== Corticosteroid-binding globulin (Serpina6) in Rattus norvegicus ==

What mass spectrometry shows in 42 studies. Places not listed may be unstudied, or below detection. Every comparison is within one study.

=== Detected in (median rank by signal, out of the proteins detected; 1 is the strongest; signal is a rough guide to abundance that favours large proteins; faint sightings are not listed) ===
* blood plasma | #55 of 230 (3 studies, 53 to 91)
* bronchoalveolar lavage fluid | #95 of 470 (1 study)
* urine | #230 of 1900 (1 study)
* cerebrospinal fluid | #230 of 730 (2 studies, 110 to 340)
* right atrium | #710 of 5700 (1 study)
* left atrium | #730 of 5600 (1 study)
* right ventricle | #910 of 5300 (1 study)
* lung | #890 of 5100 (3 studies, 560 to 1700)
* left ventricle | #950 of 5400 (1 study)
* cochlea | #580 of 2000 (1 study)
* spinal cord | #1100 of 5100 (2 studies, 510 to 1700)
* skin | #470 of 780 (1 study)
* skeletal muscle | #740 of 1700 (1 study)
* testis | #960 of 2900 (2 studies, 630 to 1300)
* heart left ventricle | #1100 of 3400 (3 studies, 1000 to 1400)
* muscle | #820 of 1400 (1 study)
* spleen | #1100 of 2600 (1 study)
* heart | #1600 of 4200 (9 studies, middle half 730 to 1800)
* submandibular gland | #1800 of 4700 (1 study)
* prostate | #1600 of 3900 (1 study)
* liver | #1700 of 3400 (11 studies, middle half 1100 to 2200)
* neurointermediate lobe of pituitary | #2600 of 7400 (2 studies, 2300 to 2800)
* trigeminal ganglion | #2400 of 4800 (1 study)
* kidney | #2600 of 5100 (4 studies, 1000 to 4500)
* thymus | #2300 of 3800 (1 study)

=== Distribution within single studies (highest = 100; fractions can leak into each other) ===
* heart 100, lung 57, testis 55, skeletal muscle 35, down to brain 6
* lung 100, skeletal muscle 30, testis 18, kidney 14

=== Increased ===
* blood plasma of adult Sprague Dawley rats depleted of abundant proteins, collected at postnatal day 145; neonatal estradiol benzoate only vs control, at postnatal day 145: 3.1× (n=4)
* hearts of young Sprague-Dawley rats, males and females pooled; doxorubicin vs saline: 1.9× (n=6)
* left ventricular myocardium of adult male Sprague-Dawley rats; 4 h after 13.5 min ischemia-reperfusion vs early time point, without preconditioning: 2.1× (n=8)
* ventricular heart tissue of 3-week-old rats; Rbm20 knockout vs wild type: 2.4× (n=8)
* liver of adult female Wistar rats; pregnancy (day 18 of gestation) vs non-pregnant: 1.5× (n=7)
* lung tissue of rats; 6 h after oleic acid vs before treatment: 4.1× (n=3)
* spinal cord of adult Sprague-Dawley rats; cryoapplication spinal cord injury site vs intact (15 h): 6.1× (n=2)

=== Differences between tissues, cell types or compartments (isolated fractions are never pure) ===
* femoral bone tissue of rats; defect callus with scaffold vs contralateral bone, non-diabetic rats, 21 days: 1.8× higher (n=4)
* femoral bone tissue of rats; defect callus with scaffold vs contralateral bone, diabetic rats, 21 days: 1.6× higher (n=4)
* Rattus norvegicus; liver vs brain: 3.7× higher (n=8, technical repeats)
* Rattus norvegicus; lung vs kidney: 6.9× higher (n=4)
* Rattus norvegicus; skeletal muscle vs liver, both fresh frozen: 1.5× lower (n=4)
* Rattus norvegicus; skeletal muscle vs heart: 2.4× lower (n=8, technical repeats)
* Rattus norvegicus; testis vs liver, both fresh frozen: 2.3× lower (n=4)